**Mus musculus Nuclear receptor subfamily 4 group A member 1 (Nr4a1)**

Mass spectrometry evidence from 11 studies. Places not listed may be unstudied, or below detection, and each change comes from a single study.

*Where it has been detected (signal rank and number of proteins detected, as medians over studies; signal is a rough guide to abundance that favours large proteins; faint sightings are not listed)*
- T-cell blasts	rank 2500 of 4100 (1 study)
- CD4+ T cells	rank 3400 of 6600 (2 studies, 2700 to 4000)
- cortical neurons	rank 4900 of 8600 (1 study)

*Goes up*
- primary CD4+ T cells from mice transduced with an empty vector | CD3/CD28 activation for 24 h vs non-stimulated, empty vector | quantified only in Control 24 h (n=4)
- primary CD4+ T cells from mice transduced with an empty vector | CD3/CD28 activation for 48 h vs non-stimulated, empty vector | quantified only in Control 48 h (n=4)
- CD8+ T cells from wild-type mice | CD3/CD28 stimulation for 48 h vs not stimulated, Foxk1 knockout | 5.7× (n=4)
- in vitro activated cytotoxic T lymphocytes from mouse, maintained in IL-2 | Usp30 knockout vs wild type, both restimulated with anti-CD3 for 4.5 h | 2.9× (n=4)
- in vitro activated cytotoxic T lymphocytes from mouse, maintained in IL-2 | 4.5 h anti-CD3 restimulation vs IL-2 only, wild type | 5× (n=4)
- in vitro activated cytotoxic T lymphocytes from mouse, maintained in IL-2 | 4.5 h anti-CD3 restimulation vs IL-2 only, Usp30 knockout | 13× (n=4)
- cytotoxic CD8+ T cells (CTL) generated in culture from P14 TCR-transgenic mouse lymphocytes | TCR restimulation (4 h) vs unstimulated | quantified only in TCR 4 h (n=3)
- mouse Hepa1-6 hepatoma cells | 6-AN/Cys@ZIF-8 (24 h) vs untreated | quantified only in 6-AN/Cys@ZIF-8 (n=4)
- MutuDC dendritic cell line from mouse | CpG vs mock | quantified only in CpG (n=3)

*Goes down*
- in vitro activated cytotoxic T lymphocytes from mouse, maintained in IL-2 | cycloheximide vs none, during 4.5 h anti-CD3 restimulation, wild type | 6.2× (n=4)
- in vitro activated cytotoxic T lymphocytes from mouse, maintained in IL-2 | cycloheximide vs none, during 4.5 h anti-CD3 restimulation, Usp30 knockout | 23× (n=4)
- mouse cytotoxic T lymphocytes (CD8+ effector T cells) expanded in culture | doxycycline (4.5 h) vs untreated, both restimulated with anti-CD3 | 3.2× (n=4)
- mouse cytotoxic T lymphocytes (CD8+ effector T cells) expanded in culture | anti-CD3 restimulation (4.5 h) vs IL-2 maintained unstimulated, both untreated | 1.7× (n=4)

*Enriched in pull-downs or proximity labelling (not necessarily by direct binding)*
- anti-HA RIME pull-downs from formaldehyde-crosslinked mouse RAW264.7 macrophages with doxycycline-inducible expression | HA-Nur77 pull-down vs GFP control pull-down, without LPS | quantified only in HA-Nur77 (n=4)

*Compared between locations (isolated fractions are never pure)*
- Mus musculus T-cell blasts | CD8+ vs CD4+ T-cell blast lysate | quantified only in CD4 T cells (n=3)